PA3615 – AMP nucleosidase, Pseudomonas aeruginosa [Q9HY11]

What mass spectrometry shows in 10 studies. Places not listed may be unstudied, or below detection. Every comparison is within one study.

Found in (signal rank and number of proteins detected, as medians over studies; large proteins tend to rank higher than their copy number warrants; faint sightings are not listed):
cultured cells (Pseudomonas aeruginosa with Pseudomonas phage WCHPA-P1); #460 of 3400 (1 study)
cultured cells; #1100 of 3100 (8 studies, middle half 750 to 1200)
cultured cells (Pseudomonas aeruginosa with Pseudomonas phage phiKZ); #1600 of 3000 (2 studies, 830 to 2300)

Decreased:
carbenicillin (4 h) vs untreated 4 h control — Pseudomonas aeruginosa clinical isolate LESB58 grown in cation-adjusted Mueller-Hinton broth — 1.6-fold (n=4)